# Liver lipidome of high-fat-fed female mice 9 hours after a single ethanol binge

Female C57BL/6J mice were fed a 60% high-fat diet for 12 weeks. They then received one oral gavage of ethanol (5 g/kg) or an equal volume of saline, and their livers were collected nine hours later. Lipids were extracted with chloroform–methanol and profiled by two-dimensional liquid chromatography–mass spectrometry. The authors call the groups alcohol-fed and pair-fed, but the only difference between them is this single binge dose on a shared diet; acute ethanol favours hepatic fat build-up by raising the NADH/NAD+ ratio, slowing fatty acid oxidation and drawing fatty acids from adipose tissue.

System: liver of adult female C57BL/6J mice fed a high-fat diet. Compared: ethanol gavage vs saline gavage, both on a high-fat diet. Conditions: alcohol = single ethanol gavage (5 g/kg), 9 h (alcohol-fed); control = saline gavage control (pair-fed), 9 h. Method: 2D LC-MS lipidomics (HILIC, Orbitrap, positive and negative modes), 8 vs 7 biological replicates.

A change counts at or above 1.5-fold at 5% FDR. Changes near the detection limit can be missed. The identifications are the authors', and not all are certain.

Of 1327 compounds tested, 2 were higher and 2 lower in “alcohol” than in “control”.

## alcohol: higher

| Compound | Fold |
| --- | --- |
| TG 16:0_22:6_24:4 | 3.4-fold |
| TG 18:1_18:1_24:5 | 2.2-fold |

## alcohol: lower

| Name | Fold |
| --- | --- |
| PG 18:1_22:6 | 2.9-fold |
| LPG 22:6 | 2.4-fold |

Each triacylglycerol listed as rising carries a very-long-chain polyunsaturated acyl group (24:4 or 24:5). The falling species listed are a docosahexaenoic acid (22:6)-containing phosphatidylglycerol and a 22:6 lysophosphatidylglycerol; phosphatidylglycerol is concentrated in mitochondrial membranes. Acyl-chain assignments at this level of detail come from fragmentation spectra and should be treated as tentative.